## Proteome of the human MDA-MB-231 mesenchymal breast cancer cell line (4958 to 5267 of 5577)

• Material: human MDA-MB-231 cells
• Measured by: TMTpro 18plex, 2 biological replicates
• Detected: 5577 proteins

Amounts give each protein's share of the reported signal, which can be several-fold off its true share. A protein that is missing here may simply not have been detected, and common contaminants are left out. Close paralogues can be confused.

rank,symbol,accession,name,abundance (ppm)
4958,TMED5,Q9Y3A6,Transmembrane emp24 domain-containing protein 5,27
4959,DGKZ,Q13574,Diacylglycerol kinase zeta,27
4960,ZNF592,Q92610,Zinc finger protein 592,27
4961,PNISR,Q8TF01,Arginine/serine-rich protein PNISR,27
4962,EIF2AK1,Q9BQI3,Eukaryotic translation initiation factor 2-alpha kinase 1,27
4963,STAT2,P52630,Signal transducer and activator of transcription 2,27
4964,MRPL55,Q7Z7F7,Large ribosomal subunit protein mL55,27
4965,CPNE2,Q96FN4,Copine-2,27
4966,CD46,P15529,Membrane cofactor protein,27
4967,ARRB1,P49407,Beta-arrestin-1,27
4968,LSM14A,Q8ND56,Protein LSM14 homolog A,27
4969,MLLT6,P55198,Protein AF-17,27
4970,ZDHHC21,Q8IVQ6,Palmitoyltransferase ZDHHC21,27
4971,PLEKHH3,Q7Z736,Pleckstrin homology domain-containing family H member 3,27
4972,GOLGA7,Q7Z5G4,Golgin subfamily A member 7,27
4973,SUMO4,Q6EEV6,Small ubiquitin-related modifier 4,27
4974,COMMD10,Q9Y6G5,COMM domain-containing protein 10,27
4975,TRAF7,Q6Q0C0,E3 ubiquitin-protein ligase TRAF7,27
4976,CERS6,Q6ZMG9,Ceramide synthase 6,27
4977,TIMM10,P62072,Mitochondrial import inner membrane translocase subunit Tim10,27
4978,ABCB8,Q9NUT2,Mitochondrial potassium channel ATP-binding subunit,27
4979,ISY1,Q9ULR0,Pre-mRNA-splicing factor ISY1 homolog,27
4980,KMT2D,O14686,Histone-lysine N-methyltransferase 2D,27
4981,CNOT6,Q9ULM6,CCR4-NOT transcription complex subunit 6,27
4982,AP3M2,P53677,AP-3 complex subunit mu-2,27
4983,COQ5,Q5HYK3,"2-methoxy-6-polyprenyl-1,4-benzoquinol methylase, mitochondrial",27
4984,GALNS,P34059,N-acetylgalactosamine-6-sulfatase,27
4985,FASTKD3,Q14CZ7,"FAST kinase domain-containing protein 3, mitochondrial",27
4986,COBLL1,Q53SF7,Cordon-bleu protein-like 1,27
4987,MDP1,Q86V88,Magnesium-dependent phosphatase 1,27
4988,FAM8A1,Q9UBU6,Protein FAM8A1,27
4989,C6orf89,Q6UWU4,Bombesin receptor-activated protein C6orf89,27
4990,TUBAL3,A6NHL2,Tubulin alpha chain-like 3,27
4991,WDR45,Q9Y484,WD repeat domain phosphoinositide-interacting protein 4,27
4992,REEP3,Q6NUK4,Receptor expression-enhancing protein 3,27
4993,AKR1C3,P42330,Aldo-keto reductase family 1 member C3,27
4994,DSC2,Q02487,Desmocollin-2,27
4995,BRF1,Q92994,Transcription factor IIIB 90 kDa subunit,27
4996,RCCD1,A6NED2,RCC1 domain-containing protein 1,27
4997,FRG1,Q14331,Protein FRG1,27
4998,LPIN2,Q92539,Phosphatidate phosphatase LPIN2,27
4999,POLA2,Q14181,DNA polymerase alpha subunit B,26
5000,OSBPL6,Q9BZF3,Oxysterol-binding protein-related protein 6,26
5001,ZNF507,Q8TCN5,Zinc finger protein 507,26
5002,RECQL5,O94762,ATP-dependent DNA helicase Q5,26
5003,MACROD1,Q9BQ69,ADP-ribose glycohydrolase MACROD1,26
5004,MAP4K4,O95819,Mitogen-activated protein kinase kinase kinase kinase 4,26
5005,ATAD2B,Q9ULI0,ATPase family AAA domain-containing protein 2B,26
5006,KMO,O15229,Kynurenine 3-monooxygenase,26
5007,GRHL1,Q9NZI5,Grainyhead-like protein 1 homolog,26
5008,PTGES,O14684,Prostaglandin E synthase,26
5009,ATP5F1E,P56381,"ATP synthase F(1) complex subunit epsilon, mitochondrial",26
5010,CD36,P16671,Platelet glycoprotein 4,26
5011,UQCC6,Q69YU5,Ubiquinol-cytochrome c reductase complex assembly factor 6,26
5012,TLE1,Q04724,Transducin-like enhancer protein 1,26
5013,LETMD1,Q6P1Q0,LETM1 domain-containing protein 1,26
5014,GRB10,Q13322,Growth factor receptor-bound protein 10,26
5015,H6PD,O95479,GDH/6PGL endoplasmic bifunctional protein,26
5016,DHRS13,Q6UX07,Dehydrogenase/reductase SDR family member 13,26
5017,SPIN1,Q9Y657,Spindlin-1,26
5018,PON2,Q15165,Serum paraoxonase/arylesterase 2,26
5019,FASTKD1,Q53R41,"FAST kinase domain-containing protein 1, mitochondrial",26
5020,UBR3,Q6ZT12,E3 ubiquitin-protein ligase UBR3,26
5021,COPS7A,Q9UBW8,COP9 signalosome complex subunit 7a,26
5022,TAF9,Q16594,Transcription initiation factor TFIID subunit 9,26
5023,FA2H,Q7L5A8,Fatty acid 2-hydroxylase,26
5024,NECTIN1,Q15223,Nectin-1,26
5025,DALRD3,Q5D0E6,DALR anticodon-binding domain-containing protein 3,26
5026,PGGT1B,P53609,Geranylgeranyl transferase type-1 subunit beta,26
5027,CIAO2B,Q9Y3D0,Cytosolic iron-sulfur assembly component 2B,26
5028,GLYATL2,Q8WU03,Glycine N-acyltransferase-like protein 2,26
5029,DCAF8,Q5TAQ9,DDB1- and CUL4-associated factor 8,26
5030,SMG7,Q92540,Nonsense-mediated mRNA decay factor SMG7,26
5031,CISD1,Q9NZ45,CDGSH iron-sulfur domain-containing protein 1,26
5032,PRPF40B,Q6NWY9,Pre-mRNA-processing factor 40 homolog B,26
5033,ZBTB10,Q96DT7,Zinc finger and BTB domain-containing protein 10,26
5034,KMT2C,Q8NEZ4,Histone-lysine N-methyltransferase 2C,25
5035,ZNF511,Q8NB15,Zinc finger protein 511,25
5036,GCSH,P23434,"Glycine cleavage system H protein, mitochondrial",25
5037,KCTD15,Q96SI1,BTB/POZ domain-containing protein KCTD15,25
5038,RABEP2,Q9H5N1,Rab GTPase-binding effector protein 2,25
5039,DCAKD,Q8WVC6,Dephospho-CoA kinase domain-containing protein,25
5040,RLIG1,Q8N999,RNA ligase 1,25
5041,TRPS1,Q9UHF7,Zinc finger transcription factor Trps1,25
5042,NME3,Q13232,Nucleoside diphosphate kinase 3,25
5043,TONSL,Q96HA7,Tonsoku-like protein,25
5044,PAXIP1,Q6ZW49,PAX-interacting protein 1,25
5045,YEATS2,Q9ULM3,YEATS domain-containing protein 2,25
5046,ERH,P84090,Enhancer of rudimentary homolog,25
5047,WDR91,A4D1P6,WD repeat-containing protein 91,25
5048,ABTB2,Q8N961,Ankyrin repeat and BTB/POZ domain-containing protein 2,25
5049,NR2C2,P49116,Nuclear receptor subfamily 2 group C member 2,25
5050,SIAH2,O43255,E3 ubiquitin-protein ligase SIAH2,25
5051,ICA1,Q05084,Islet cell autoantigen 1,25
5052,ZFYVE26,Q68DK2,Zinc finger FYVE domain-containing protein 26,25
5053,RNF145,Q96MT1,RING finger protein 145,25
5054,EHD3,Q9NZN3,EH domain-containing protein 3,25
5055,ZNF148,Q9UQR1,Zinc finger protein 148,25
5056,SMAP1,Q8IYB5,Stromal membrane-associated protein 1,25
5057,MRPS30,Q9NP92,Large ribosomal subunit protein mL65,25
5058,XIAP,P98170,E3 ubiquitin-protein ligase XIAP,25
5059,KDM5A,P29375,Lysine-specific demethylase 5A,25
5060,NDUFB9,Q9Y6M9,NADH dehydrogenase [ubiquinone] 1 beta subcomplex subunit 9,25
5061,DCTN5,Q9BTE1,Dynactin subunit 5,25
5062,GALNT1,Q10472,Polypeptide N-acetylgalactosaminyltransferase 1,25
5063,MFN2,O95140,Mitofusin-2,25
5064,ARAF,P10398,Serine/threonine-protein kinase A-Raf,25
5065,MSANTD2,Q6P1R3,Myb/SANT-like DNA-binding domain-containing protein 2,25
5066,PRCP,P42785,Lysosomal Pro-X carboxypeptidase,25
5067,ARHGAP4,P98171,Rho GTPase-activating protein 4,25
5068,APPBP2,Q92624,Amyloid protein-binding protein 2,25
5069,ANKRD27,Q96NW4,Ankyrin repeat domain-containing protein 27,25
5070,CAMKK2,Q96RR4,Calcium/calmodulin-dependent protein kinase kinase 2,25
5071,NOB1,Q9ULX3,RNA-binding protein NOB1,25
5072,ZFP36L2,P47974,mRNA decay activator protein ZFP36L2,25
5073,ASAP3,Q8TDY4,"Arf-GAP with SH3 domain, ANK repeat and PH domain-containing protein 3",25
5074,PTK2B,Q14289,Protein-tyrosine kinase 2-beta,25
5075,TRMT10A,Q8TBZ6,tRNA methyltransferase 10 homolog A,25
5076,CXXC1,Q9P0U4,CXXC-type zinc finger protein 1,24
5077,IVL,P07476,Involucrin,24
5078,FBXL20,Q96IG2,F-box/LRR-repeat protein 20,24
5079,PPP3CB,P16298,Serine/threonine-protein phosphatase 2B catalytic subunit beta isoform,24
5080,MTAP,Q13126,S-methyl-5'-thioadenosine phosphorylase,24
5081,PTRH1,Q86Y79,Peptidyl-tRNA hydrolase,24
5082,KLRG2,A4D1S0,Killer cell lectin-like receptor subfamily G member 2,24
5083,FAM20C,Q8IXL6,Extracellular serine/threonine protein kinase FAM20C,24
5084,CYRIA,Q9H0Q0,CYFIP-related Rac1 interactor A,24
5085,ABHD4,Q8TB40,(Lyso)-N-acylphosphatidylethanolamine lipase,24
5086,GABARAP,O95166,Gamma-aminobutyric acid receptor-associated protein,24
5087,RTN3,O95197,Reticulon-3,24
5088,SNX25,Q9H3E2,Sorting nexin-25,24
5089,USP11,P51784,Ubiquitin carboxyl-terminal hydrolase 11,24
5090,GTF3C3,Q9Y5Q9,General transcription factor 3C polypeptide 3,24
5091,SURF1,Q15526,Surfeit locus protein 1,24
5092,HDGFL3,Q9Y3E1,Hepatoma-derived growth factor-related protein 3,24
5093,TC2N,Q8N9U0,Tandem C2 domains nuclear protein,24
5094,NBEAL1,Q6ZS30,Neurobeachin-like protein 1,24
5095,AMOTL2,Q9Y2J4,Angiomotin-like protein 2,24
5096,SNAPIN,O95295,SNARE-associated protein Snapin,24
5097,ATF1,P18846,Cyclic AMP-dependent transcription factor ATF-1,24
5098,RALB,P11234,Ras-related protein Ral-B,24
5099,NPM3,O75607,Nucleoplasmin-3,24
5100,PROM2,Q8N271,Prominin-2,24
5101,RPUSD2,Q8IZ73,Pseudouridylate synthase RPUSD2,24
5102,ZFHX3,Q15911,Zinc finger homeobox protein 3,24
5103,GLRX5,Q86SX6,"Glutaredoxin-related protein 5, mitochondrial",24
5104,SF3B4,Q15427,Splicing factor 3B subunit 4,24
5105,APOBEC3F,Q8IUX4,DNA dC->dU-editing enzyme APOBEC-3F,24
5106,PLXNB1,O43157,Plexin-B1,24
5107,SGF29,Q96ES7,SAGA-associated factor 29,24
5108,CDKN2C,P42773,Cyclin-dependent kinase 4 inhibitor C,24
5109,CNOT11,Q9UKZ1,CCR4-NOT transcription complex subunit 11,24
5110,SKA3,Q8IX90,Spindle and kinetochore-associated protein 3,24
5111,ABHD14B,Q96IU4,Putative protein-lysine deacylase ABHD14B,24
5112,RABAC1,Q9UI14,Prenylated Rab acceptor protein 1,24
5113,PYCARD,Q9ULZ3,Apoptosis-associated speck-like protein containing a CARD,24
5114,SMPD1,P17405,Sphingomyelin phosphodiesterase,24
5115,NIT1,Q86X76,Deaminated glutathione amidase,23
5116,MAP4K5,Q9Y4K4,Mitogen-activated protein kinase kinase kinase kinase 5,23
5117,PDE4D,Q08499,"3',5'-cyclic-AMP phosphodiesterase 4D",23
5118,MZT1,Q08AG7,Mitotic-spindle organizing protein 1,23
5119,CELSR1,Q9NYQ6,Cadherin EGF LAG seven-pass G-type receptor 1,23
5120,UNC93B1,Q9H1C4,Protein unc-93 homolog B1,23
5121,ATP6V1B1,P15313,"V-type proton ATPase subunit B, kidney isoform",23
5122,CUX1,Q13948,Protein CASP,23
5123,RAB6D,Q53S08,Ras-related protein Rab-6D,23
5124,PPP2R2D,Q66LE6,Serine/threonine-protein phosphatase 2A 55 kDa regulatory subunit B delta isoform,23
5125,AP2S1,P53680,AP-2 complex subunit sigma,23
5126,FOSL2,P15408,Fos-related antigen 2,23
5127,SNX18,Q96RF0,Sorting nexin-18,23
5128,TMED7,Q9Y3B3,Transmembrane emp24 domain-containing protein 7,23
5129,KCNN4,O15554,Intermediate conductance calcium-activated potassium channel protein 4,23
5130,FBXL8,Q96CD0,F-box/LRR-repeat protein 8,23
5131,NDUFS6,O75380,"NADH dehydrogenase [ubiquinone] iron-sulfur protein 6, mitochondrial",23
5132,IQGAP2,Q13576,Ras GTPase-activating-like protein IQGAP2,23
5133,SORBS3,O60504,Vinexin,23
5134,BRAF,P15056,Serine/threonine-protein kinase B-raf,23
5135,ANO6,Q4KMQ2,Anoctamin-6,23
5136,TMEM65,Q6PI78,Transmembrane protein 65,23
5137,GNA12,Q03113,Guanine nucleotide-binding protein subunit alpha-12,23
5138,RAB43,Q86YS6,Ras-related protein Rab-43,23
5139,SETD7,Q8WTS6,Histone-lysine N-methyltransferase SETD7,23
5140,FOXO3,O43524,Forkhead box protein O3,23
5141,COL7A1,Q02388,Collagen alpha-1(VII) chain,23
5142,NMRK1,Q9NWW6,Nicotinamide riboside kinase 1,23
5143,IL1RAP,Q9NPH3,Interleukin-1 receptor accessory protein,23
5144,ANKRD2,Q9GZV1,Ankyrin repeat domain-containing protein 2,23
5145,DCAF11,Q8TEB1,DDB1- and CUL4-associated factor 11,23
5146,BOLA1,Q9Y3E2,BolA-like protein 1,23
5147,COX6B1,P14854,Cytochrome c oxidase subunit 6B1,23
5148,ARHGAP27,Q6ZUM4,Rho GTPase-activating protein 27,23
5149,ERAP2,Q6P179,Endoplasmic reticulum aminopeptidase 2,23
5150,TENM3,Q9P273,Teneurin-3,22
5151,PSMB8,P28062,Proteasome subunit beta type-8,22
5152,NAGA,P17050,Alpha-N-acetylgalactosaminidase,22
5153,PCBP3,P57721,Poly(rC)-binding protein 3,22
5154,ZNF281,Q9Y2X9,Zinc finger protein 281,22
5155,TXN2,Q99757,"Thioredoxin, mitochondrial",22
5156,ATRIP,Q8WXE1,ATR-interacting protein,22
5157,GEMIN6,Q8WXD5,Gem-associated protein 6,22
5158,DPAGT1,Q9H3H5,UDP-N-acetylglucosamine--dolichyl-phosphate N-acetylglucosaminephosphotransferase,22
5159,OSBPL5,Q9H0X9,Oxysterol-binding protein-related protein 5,22
5160,FAM177A1,Q8N128,Protein FAM177A1,22
5161,RABIF,P47224,Guanine nucleotide exchange factor MSS4,22
5162,XDH,P47989,Xanthine dehydrogenase/oxidase,22
5163,CHM,P24386,Rab proteins geranylgeranyltransferase component A 1,22
5164,DAB2IP,Q5VWQ8,Disabled homolog 2-interacting protein,22
5165,C6orf132,Q5T0Z8,Uncharacterized protein C6orf132,22
5166,JADE3,Q92613,Protein Jade-3,22
5167,MAP4K2,Q12851,Mitogen-activated protein kinase kinase kinase kinase 2,22
5168,GALNT6,Q8NCL4,Polypeptide N-acetylgalactosaminyltransferase 6,22
5169,HMGN3,Q15651,High mobility group nucleosome-binding domain-containing protein 3,22
5170,MRPS18A,Q9NVS2,Large ribosomal subunit protein mL66,22
5171,STAT5B,P51692,Signal transducer and activator of transcription 5B,22
5172,DNAJB4,Q9UDY4,DnaJ homolog subfamily B member 4,22
5173,ZFAND1,Q8TCF1,AN1-type zinc finger protein 1,22
5174,CFAP298,P57076,Cilia- and flagella-associated protein 298,22
5175,RSBN1L,Q6PCB5,Lysine-specific demethylase RSBN1L,22
5176,ZMYM2,Q9UBW7,Zinc finger MYM-type protein 2,22
5177,PCED1B,Q96HM7,PC-esterase domain-containing protein 1B,22
5178,RAB12,Q6IQ22,Ras-related protein Rab-12,22
5179,TAF4,O00268,Transcription initiation factor TFIID subunit 4,22
5180,SRXN1,Q9BYN0,Sulfiredoxin-1,22
5181,MB,P02144,Myoglobin,21
5182,NBR1,Q14596,Next to BRCA1 gene 1 protein,21
5183,MRPL35,Q9NZE8,Large ribosomal subunit protein bL35m,21
5184,IFIT3,O14879,Interferon-induced protein with tetratricopeptide repeats 3,21
5185,FAT3,Q8TDW7,Protocadherin Fat 3,21
5186,ATF7,P17544,Cyclic AMP-dependent transcription factor ATF-7,21
5187,AGPAT3,Q9NRZ7,1-acyl-sn-glycerol-3-phosphate acyltransferase gamma,21
5188,VGLL4,Q14135,Transcription cofactor vestigial-like protein 4,21
5189,NRAS,P01111,GTPase NRas,21
5190,TAF9B,Q9HBM6,Transcription initiation factor TFIID subunit 9B,21
5191,STIM2,Q9P246,Stromal interaction molecule 2,21
5192,NAV1,Q8NEY1,Neuron navigator 1,21
5193,PTPN6,P29350,Tyrosine-protein phosphatase non-receptor type 6,21
5194,NDUFB4,O95168,NADH dehydrogenase [ubiquinone] 1 beta subcomplex subunit 4,21
5195,CCNY,Q8ND76,Cyclin-Y,21
5196,TAF3,Q5VWG9,Transcription initiation factor TFIID subunit 3,21
5197,KDM6A,O15550,Lysine-specific demethylase 6A,21
5198,ATP6V1G1,O75348,V-type proton ATPase subunit G 1,21
5199,PTPRK,Q15262,Receptor-type tyrosine-protein phosphatase kappa,21
5200,EMC2,Q15006,ER membrane protein complex subunit 2,21
5201,PIK3CB,P42338,"Phosphatidylinositol 4,5-bisphosphate 3-kinase catalytic subunit beta isoform",21
5202,CDR2L,Q86X02,Cerebellar degeneration-related protein 2-like,21
5203,PPP2CB,P62714,Serine/threonine-protein phosphatase 2A catalytic subunit beta isoform,21
5204,PLEKHG3,A1L390,Pleckstrin homology domain-containing family G member 3,21
5205,SULT1A4,P0DMN0,Sulfotransferase 1A4,21
5206,MLLT1,Q03111,Protein ENL,21
5207,PARD6B,Q9BYG5,Partitioning defective 6 homolog beta,21
5208,CCDC186,Q7Z3E2,Coiled-coil domain-containing protein 186,21
5209,CBS,P35520,Cystathionine beta-synthase,21
5210,ZBTB11,O95625,Zinc finger and BTB domain-containing protein 11,21
5211,DHRS11,Q6UWP2,Dehydrogenase/reductase SDR family member 11,21
5212,YIPF4,Q9BSR8,Protein YIPF4,21
5213,PTMS,P20962,Parathymosin,21
5214,RAB3C,Q96E17,Ras-related protein Rab-3C,20
5215,GUK1,Q16774,Guanylate kinase,20
5216,DCP2,Q8IU60,m7GpppN-mRNA hydrolase,20
5217,CBX2,Q14781,Chromobox protein homolog 2,20
5218,TM9SF1,O15321,Transmembrane 9 superfamily member 1,20
5219,REEP4,Q9H6H4,Receptor expression-enhancing protein 4,20
5220,PHC3,Q8NDX5,Polyhomeotic-like protein 3,20
5221,RAI1,Q7Z5J4,Retinoic acid-induced protein 1,20
5222,NFYC,Q13952,Nuclear transcription factor Y subunit gamma,20
5223,CEP164,Q9UPV0,Centrosomal protein of 164 kDa,20
5224,GON4L,Q3T8J9,GON-4-like protein,20
5225,GGT7,Q9UJ14,Glutathione hydrolase 7,20
5226,P3H4,Q92791,Endoplasmic reticulum protein SC65,20
5227,GTPBP6,O43824,Putative GTP-binding protein 6,20
5228,PPP1R13B,Q96KQ4,Apoptosis-stimulating of p53 protein 1,20
5229,ABHD12,Q8N2K0,Lysophosphatidylserine lipase ABHD12,20
5230,TMEM63A,O94886,Mechanosensitive cation channel TMEM63A,20
5231,ASF1A,Q9Y294,Histone chaperone ASF1A,20
5232,TACSTD2,P09758,Tumor-associated calcium signal transducer 2,20
5233,PKIA,P61925,cAMP-dependent protein kinase inhibitor alpha,20
5234,KAT7,O95251,Histone acetyltransferase KAT7,20
5235,VAMP2,P63027,Vesicle-associated membrane protein 2,20
5236,MEGF9,Q9H1U4,Multiple epidermal growth factor-like domains protein 9,20
5237,CCDC97,Q96F63,Coiled-coil domain-containing protein 97,20
5238,ATP6V0A2,Q9Y487,V-type proton ATPase 116 kDa subunit a 2,20
5239,TMEM168,Q9H0V1,Transmembrane protein 168,20
5240,GMEB2,Q9UKD1,Glucocorticoid modulatory element-binding protein 2,20
5241,ZNF806,P0C7X5,Zinc finger protein 806,20
5242,MT1E,P04732,Metallothionein-1E,20
5243,DVL1,O14640,Segment polarity protein dishevelled homolog DVL-1,20
5244,APOL2,Q9BQE5,Apolipoprotein L2,20
5245,SBNO2,Q9Y2G9,Protein strawberry notch homolog 2,20
5246,AGAP3,Q96P47,"Arf-GAP with GTPase, ANK repeat and PH domain-containing protein 3",20
5247,SHKBP1,Q8TBC3,SH3KBP1-binding protein 1,20
5248,ISOC2,Q96AB3,Isochorismatase domain-containing protein 2,20
5249,ATP13A3,Q9H7F0,Polyamine-transporting ATPase 13A3,20
5250,CDC42EP4,Q9H3Q1,Cdc42 effector protein 4,20
5251,LIN7C,Q9NUP9,Protein lin-7 homolog C,20
5252,GRHL2,Q6ISB3,Grainyhead-like protein 2 homolog,19
5253,PIK3CD,O00329,"Phosphatidylinositol 4,5-bisphosphate 3-kinase catalytic subunit delta isoform",19
5254,TSEN15,Q8WW01,tRNA-splicing endonuclease subunit Sen15,19
5255,UBAP1,Q9NZ09,Ubiquitin-associated protein 1,19
5256,HMGCL,P35914,"Hydroxymethylglutaryl-CoA lyase, mitochondrial",19
5257,EPHB3,P54753,Ephrin type-B receptor 3,19
5258,HOOK1,Q9UJC3,Protein Hook homolog 1,19
5259,FKBPL,Q9UIM3,FK506-binding protein-like,19
5260,CCDC9B,Q6ZUT6,Coiled-coil domain-containing protein 9B,19
5261,UQCRH,P07919,"Cytochrome b-c1 complex subunit 6, mitochondrial",19
5262,POTEJ,P0CG39,POTE ankyrin domain family member J,19
5263,CERS5,Q8N5B7,Ceramide synthase 5,19
5264,SCD,O00767,Stearoyl-CoA desaturase,19
5265,KDM1B,Q8NB78,Lysine-specific histone demethylase 2,19
5266,ZDHHC3,Q9NYG2,Palmitoyltransferase ZDHHC3,19
5267,CHCHD4,Q8N4Q1,Mitochondrial intermembrane space import and assembly protein 40,19